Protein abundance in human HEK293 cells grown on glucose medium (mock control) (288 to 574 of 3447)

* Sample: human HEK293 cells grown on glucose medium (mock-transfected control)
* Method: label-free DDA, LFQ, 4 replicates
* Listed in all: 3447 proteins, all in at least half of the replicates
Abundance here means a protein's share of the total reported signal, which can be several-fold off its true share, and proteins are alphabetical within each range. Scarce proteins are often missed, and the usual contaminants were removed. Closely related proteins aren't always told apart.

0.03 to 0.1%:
Alanine--tRNA ligase, cytoplasmic (AARS1); ATP-binding cassette sub-family E member 1 (ABCE1); ATP-binding cassette sub-family F member 1 (ABCF1); Acetyl-CoA acetyltransferase, mitochondrial (ACAT1); Acetyl-CoA acetyltransferase, cytosolic (ACAT2); Apoptotic chromatin condensation inducer in the nucleus (ACIN1); Aconitate hydratase, mitochondrial (ACO2); Cytosolic acyl coenzyme A thioester hydrolase (ACOT7); Double-stranded RNA-specific adenosine deaminase (ADAR); Adenylosuccinate synthetase isozyme 2 (ADSS2); Apoptosis-inducing factor 1, mitochondrial (AIFM1); Aminoacyl tRNA synthase complex-interacting multifunctional protein 1 (AIMP1); Adenylate kinase 2, mitochondrial (AK2); Aldo-keto reductase family 1 member B1 (AKR1B1); THO complex subunit 4 (ALYREF); Acidic leucine-rich nuclear phosphoprotein 32 family member A (ANP32A); Annexin A2 (ANXA2/ANXA2P2); Annexin A5 (ANXA5); Annexin A6 (ANXA6); AP-1 complex subunit beta-1 (AP1B1); Adenine phosphoribosyltransferase (APRT); ADP-ribosylation factor 1 (ARF1/ARF3); Rho GDP-dissociation inhibitor 1 (ARHGDIA).
AT-rich interactive domain-containing protein 2 (ARID2); Asparagine synthetase [glutamine-hydrolyzing] (ASNS); ATPase family AAA domain-containing protein 3A (ATAD3A); Sarcoplasmic/endoplasmic reticulum calcium ATPase 2 (ATP2A2); ATP synthase F(1) complex subunit gamma, mitochondrial (ATP5F1C); ATP synthase peripheral stalk subunit b, mitochondrial (ATP5PB); ATP synthase peripheral stalk subunit OSCP, mitochondrial (ATP5PO); Barrier-to-autointegration factor (BANF1); B-cell receptor-associated protein 31 (BCAP31); BolA-like protein 2 (BOLA2); Transcription factor BTF3 (BTF3); Mitotic checkpoint protein BUB3 (BUB3); Multifunctional protein CAD (CAD); Calmodulin-3 (CALM3/CALM2/CALM1); Calumenin (CALU); Caprin-1 (CAPRIN1); F-actin-capping protein subunit alpha-1 (CAPZA1); F-actin-capping protein subunit beta (CAPZB); Carbonyl reductase [NADPH] 1 (CBR1); Chromobox protein homolog 3 (CBX3); Cell cycle and apoptosis regulator protein 2 (CCAR2); Cyclin-dependent kinase 1 (CDK1); Chromodomain-helicase-DNA-binding protein 4 (CHD4).
Cytoskeleton-associated protein 4 (CKAP4); Cytoskeleton-associated protein 5 (CKAP5); Chloride intracellular channel protein 1 (CLIC1); Coatomer subunit alpha (COPA); Coatomer subunit beta (COPB1); Cytochrome c oxidase subunit 4 isoform 1, mitochondrial (COX4I1); Cold shock domain-containing protein E1 (CSDE1); Cystatin-B (CSTB); CTP synthase 1 (CTPS1); DAZ-associated protein 1 (DAZAP1); Probable ATP-dependent RNA helicase DDX46 (DDX46); Probable ATP-dependent RNA helicase DDX6 (DDX6); Protein DEK (DEK); ATP-dependent RNA helicase DHX15 (DHX15); Dihydrolipoyl dehydrogenase, mitochondrial (DLD); DnaJ homolog subfamily A member 1 (DNAJA1); DnaJ homolog subfamily C member 7 (DNAJC7); DNA (cytosine-5)-methyltransferase 1 (DNMT1); Dihydropyrimidinase-related protein 2 (DPYSL2); Enoyl-CoA hydratase, mitochondrial (ECHS1); Elongation factor 1-beta (EEF1B2); Eukaryotic translation initiation factor 2 subunit 1 (EIF2S1); Eukaryotic translation initiation factor 2 subunit 2 (EIF2S2).
Eukaryotic translation initiation factor 2 subunit 3 (EIF2S3/EIF2S3B); Eukaryotic translation initiation factor 3 subunit D (EIF3D); Eukaryotic translation initiation factor 3 subunit E (EIF3E); Eukaryotic translation initiation factor 3 subunit G (EIF3G); Eukaryotic translation initiation factor 3 subunit L (EIF3L); Eukaryotic translation initiation factor 4B (EIF4B); Eukaryotic translation initiation factor 4H (EIF4H); Eukaryotic translation initiation factor 6 (EIF6); Band 4.1-like protein 2 (EPB41L2); S-formylglutathione hydrolase (ESD); Eukaryotic peptide chain release factor subunit 1 (ETF1); Electron transfer flavoprotein subunit alpha, mitochondrial (ETFA); Electron transfer flavoprotein subunit beta (ETFB); Fatty acid-binding protein 5 (FABP5); Flap endonuclease 1 (FEN1); Peptidyl-prolyl cis-trans isomerase FKBP3 (FKBP3); Filamin-B (FLNB); Fascin (FSCN1); Far upstream element-binding protein 1 (FUBP1); Glycine--tRNA ligase (GARS1); Glutamine amidotransferase-like class 1 domain-containing protein 3, mitochondrial (GATD3); Glutaredoxin-3 (GLRX3); Glutamate dehydrogenase 1, mitochondrial (GLUD1/GLUD2).
GMP synthase [glutamine-hydrolyzing] (GMPS); Eukaryotic peptide chain release factor GTP-binding subunit ERF3A (GSPT1); Glutathione reductase, mitochondrial (GSR); Glutathione S-transferase omega-1 (GSTO1); General transcription factor II-I (GTF2I); GTP-binding protein 4 (GTPBP4); Histone H2A.V (H2AZ2/H2AZ1); Histone H2B type 2-E (H2BC21/H2BC11/H2BC3/…); Host cell factor 1 (HCFC1); Hepatoma-derived growth factor (HDGF); Vigilin (HDLBP); High mobility group protein B2 (HMGB2); Heterogeneous nuclear ribonucleoprotein A0 (HNRNPA0); Heterogeneous nuclear ribonucleoprotein D-like (HNRNPDL); Heterogeneous nuclear ribonucleoprotein F (HNRNPF); Heterogeneous nuclear ribonucleoprotein H3 (HNRNPH3); Heterogeneous nuclear ribonucleoprotein U-like protein 1 (HNRNPUL1); 3-hydroxyacyl-CoA dehydrogenase type-2 (HSD17B10); Peroxisomal multifunctional enzyme type 2 (HSD17B4); E3 ubiquitin-protein ligase HUWE1 (HUWE1); Hypoxia up-regulated protein 1 (HYOU1); Isocitrate dehydrogenase [NAD] subunit alpha, mitochondrial (IDH3A); MICOS complex subunit MIC60 (IMMT).
Importin-7 (IPO7); Ras GTPase-activating-like protein IQGAP1 (IQGAP1); Insulin receptor substrate 4 (IRS4); Lysine--tRNA ligase (KARS1); KH domain-containing, RNA-binding, signal transduction-associated protein 1 (KHDRBS1); Kinesin-1 heavy chain (KIF5B); Importin subunit alpha-1 (KPNA2); Keratin, type I cytoskeletal 18 (KRT18); Keratin, type I cytoskeletal 19 (KRT19); La-related protein 1 (LARP1); Delta(14)-sterol reductase LBR (LBR); Prelamin-A/C (LMNA); Lamin-B2 (LMNB2); Leucine-rich repeat-containing protein 59 (LRRC59); Putative RNA-binding protein Luc7-like 2 (LUC7L2); Microtubule-associated protein 1B (MAP1B); Microtubule-associated protein 4 (MAP4); Microtubule-associated protein RP/EB family member 1 (MAPRE1); Methionine--tRNA ligase, cytoplasmic (MARS1); S-adenosylmethionine synthase isoform type-2 (MAT2A); DNA replication licensing factor MCM2 (MCM2); DNA replication licensing factor MCM3 (MCM3); DNA replication licensing factor MCM5 (MCM5).
DNA replication licensing factor MCM6 (MCM6); DNA replication licensing factor MCM7 (MCM7); Malate dehydrogenase, cytoplasmic (MDH1); Moesin (MSN); Myosin light polypeptide 6 (MYL6); N-alpha-acetyltransferase 15, NatA auxiliary subunit (NAA15); Nascent polypeptide-associated complex subunit alpha (NACA); Nucleosome assembly protein 1-like 1 (NAP1L1); Nucleosome assembly protein 1-like 4 (NAP1L4); Nucleolar and coiled-body phosphoprotein 1 (NOLC1); 28S rRNA (cytosine(4447)-C(5))-methyltransferase (NOP2); Nucleolar protein 56 (NOP56); Nucleolar protein 58 (NOP58); Puromycin-sensitive aminopeptidase (NPEPPS); Nuclear mitotic apparatus protein 1 (NUMA1); Obg-like ATPase 1 (OLA1); Polyadenylate-binding protein 4 (PABPC4); Programmed cell death 6-interacting protein (PDCD6IP); Protein disulfide-isomerase A6 (PDIA6); ATP-dependent 6-phosphofructokinase, liver type (PFKL); ATP-dependent 6-phosphofructokinase, platelet type (PFKP); Membrane-associated progesterone receptor component 1 (PGRMC1); Pinin (PNN).
Purine nucleoside phosphorylase (PNP); Peptidyl-prolyl cis-trans isomerase F, mitochondrial (PPIF); Serine/threonine-protein phosphatase 2A catalytic subunit alpha isoform (PPP2CA); Serine/threonine-protein phosphatase 2A 55 kDa regulatory subunit B alpha isoform (PPP2R2A); Serine/threonine-protein phosphatase 5 (PPP5C); Protein arginine N-methyltransferase 5 (PRMT5); Pre-mRNA-processing factor 19 (PRPF19); Ribose-phosphate pyrophosphokinase 1 (PRPS1); Protein PRRC2C (PRRC2C); Phosphoserine aminotransferase (PSAT1); PC4 and SFRS1-interacting protein (PSIP1); Proteasome subunit alpha type-1 (PSMA1); Proteasome subunit alpha type-4 (PSMA4); Proteasome subunit alpha type-5 (PSMA5); Proteasome subunit alpha type-6 (PSMA6); Proteasome subunit alpha type-7 (PSMA7); Proteasome subunit beta type-1 (PSMB1); Proteasome subunit beta type-5 (PSMB5); 26S proteasome regulatory subunit 4 (PSMC1); 26S proteasome regulatory subunit 7 (PSMC2); 26S proteasome regulatory subunit 6B (PSMC4); 26S proteasome regulatory subunit 8 (PSMC5); 26S proteasome non-ATPase regulatory subunit 1 (PSMD1).
26S proteasome non-ATPase regulatory subunit 11 (PSMD11); 26S proteasome non-ATPase regulatory subunit 2 (PSMD2); 26S proteasome non-ATPase regulatory subunit 3 (PSMD3); 26S proteasome non-ATPase regulatory subunit 6 (PSMD6); Prothymosin alpha (PTMA); Glutamine--tRNA ligase (QARS1); Ras-related protein Rab-1A (RAB1A); Ras-related C3 botulinum toxin substrate 1 (RAC1/RAC2); RNA-binding protein Raly (RALY); E3 SUMO-protein ligase RanBP2 (RANBP2); Ran GTPase-activating protein 1 (RANGAP1); Histone-binding protein RBBP4 (RBBP4); RNA-binding protein 14 (RBM14); Transforming protein RhoA (RHOA); Large ribosomal subunit protein eL22 (RPL22); Large ribosomal subunit protein eL28 (RPL28); Large ribosomal subunit protein eL29 (RPL29); Large ribosomal subunit protein eL31 (RPL31); Large ribosomal subunit protein eL34 (RPL34); Large ribosomal subunit protein uL29 (RPL35); Large ribosomal subunit protein eL33 (RPL35A); Large ribosomal subunit protein eL36 (RPL36); Large ribosomal subunit protein eL42 (RPL36A).
Large ribosomal subunit protein eL43 (RPL37A); Large ribosomal subunit protein uL6 (RPL9); Large ribosomal subunit protein P1 (RPLP1); Dolichyl-diphosphooligosaccharide--protein glycosyltransferase subunit 1 (RPN1); Dolichyl-diphosphooligosaccharide--protein glycosyltransferase subunit 2 (RPN2); Small ribosomal subunit protein eS10 (RPS10); Small ribosomal subunit protein uS19 (RPS15); Small ribosomal subunit protein eS21 (RPS21); Small ribosomal subunit protein uS12 (RPS23); Small ribosomal subunit protein eS24 (RPS24); Small ribosomal subunit protein eS26 (RPS26/RPS26P11); Ribosomal protein eS27-like (RPS27L); Small ribosomal subunit protein eS28 (RPS28); Ribonucleoside-diphosphate reductase large subunit (RRM1); RRP12-like protein (RRP12); Ribosomal RNA processing protein 1 homolog B (RRP1B); RNA-splicing ligase RtcB homolog (RTCB); SUMO-activating enzyme subunit 1 (SAE1); Scaffold attachment factor B1 (SAFB); Succinate dehydrogenase [ubiquinone] flavoprotein subunit, mitochondrial (SDHA); Serpin H1 (SERPINH1); Splicing factor 3A subunit 3 (SF3A3); Splicing factor 3B subunit 2 (SF3B2).
Sideroflexin-1 (SFXN1); S-phase kinase-associated protein 1 (SKP1); Solute carrier family 25 member 3 (SLC25A3); SWI/SNF-related matrix-associated actin-dependent regulator of chromatin subfamily A member 5 (SMARCA5); Structural maintenance of chromosomes protein 1A (SMC1A); Structural maintenance of chromosomes protein 3 (SMC3); U5 small nuclear ribonucleoprotein 40 kDa protein (SNRNP40); U1 small nuclear ribonucleoprotein 70 kDa (SNRNP70); Small nuclear ribonucleoprotein-associated proteins B and B' (SNRPB/SNRPN); Small nuclear ribonucleoprotein Sm D1 (SNRPD1); Small nuclear ribonucleoprotein Sm D2 (SNRPD2); Small nuclear ribonucleoprotein Sm D3 (SNRPD3); NHP2-like protein 1 (SNU13); Signal recognition particle 14 kDa protein (SRP14); Serine/arginine repetitive matrix protein 2 (SRRM2); Serrate RNA effector molecule homolog (SRRT); Serine/arginine-rich splicing factor 2 (SRSF2); Serine/arginine-rich splicing factor 6 (SRSF6); Serine/arginine-rich splicing factor 7 (SRSF7); Serine/arginine-rich splicing factor 9 (SRSF9); Single-stranded DNA-binding protein, mitochondrial (SSBP1); Hsc70-interacting protein (ST13/ST13P5/ST13P4); Serine-threonine kinase receptor-associated protein (STRAP).
E3 ubiquitin-protein ligase CHIP (STUB1); Activated RNA polymerase II transcriptional coactivator p15 (SUB1); Transcription elongation factor SPT5 (SUPT5H); TATA-binding protein-associated factor 2N (TAF15); Transaldolase (TALDO1); TAR DNA-binding protein 43 (TARDBP); Tubulin-specific chaperone A (TBCA); Tubulin-folding cofactor B (TBCB); Treacle protein (TCOF1); Thyroid hormone receptor-associated protein 3 (THRAP3); Mitochondrial import inner membrane translocase subunit TIM50 (TIMM50); Lamina-associated polypeptide 2, isoform alpha (TMPO); Transportin-1 (TNPO1); DNA topoisomerase 2-alpha (TOP2A); Tropomyosin alpha-4 chain (TPM4); Nucleoprotein TPR (TPR); Translationally-controlled tumor protein (TPT1); Transformer-2 protein homolog beta (TRA2B); Tubulin--tyrosine ligase-like protein 12 (TTLL12); Tubulin alpha-1B chain (TUBA1B/TUBA4A); Tubulin beta-2B chain (TUBB2B); Thioredoxin domain-containing protein 5 (TXNDC5); Splicing factor U2AF 35 kDa subunit (U2AF1).
Splicing factor U2AF 65 kDa subunit (U2AF2); Ubiquitin-conjugating enzyme E2 N (UBE2N); Cytochrome b-c1 complex subunit 2, mitochondrial (UQCRC2); Vesicle-associated membrane protein-associated protein A (VAPA); Non-selective voltage-gated ion channel VDAC3 (VDAC3); Tryptophan--tRNA ligase, cytoplasmic (WARS1); Exportin-1 (XPO1); 14-3-3 protein beta/alpha (YWHAB); 14-3-3 protein gamma (YWHAG); 14-3-3 protein eta (YWHAH); 14-3-3 protein theta (YWHAQ).